## GRAM domain containing 1B (GRAMD1B) in Bos taurus

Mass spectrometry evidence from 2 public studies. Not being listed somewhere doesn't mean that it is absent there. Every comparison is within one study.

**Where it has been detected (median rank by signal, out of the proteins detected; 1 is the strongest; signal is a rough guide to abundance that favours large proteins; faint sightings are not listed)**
myoblasts [no. 1200 of 4800 (1 study)]
testis [no. 2900 of 4400 (1 study)]

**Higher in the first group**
conventional differentiation medium vs undifferentiated myoblasts in myoblast medium [primary bovine myoblast lines derived from skeletal muscle and expanded in culture]: 1.5-fold (n=2)